== Schizosaccharomyces pombe Silencing boundary-establishment protein FUB1-like protein (SPAC15E1.10) [Q9UTI1] ==

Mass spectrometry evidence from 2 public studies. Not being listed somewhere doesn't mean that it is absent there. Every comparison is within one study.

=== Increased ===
  Schizosaccharomyces pombe whole-cell lysates; phosphate-free medium for 4 h vs before starvation: 2x
  Schizosaccharomyces pombe whole-cell lysates; phosphate-free medium for 8 h vs before starvation: 3.2x
  Schizosaccharomyces pombe whole-cell lysates; phosphate-free medium for 12 h vs before starvation: 3.6x
  Schizosaccharomyces pombe whole-cell lysates; phosphate-free medium for 24 h vs before starvation: 4x
  culture medium of Schizosaccharomyces pombe cells grown in defined synthetic medium for 12 h; phosphate starvation for 12 h vs phosphate-replete medium: 1.9x (n=3)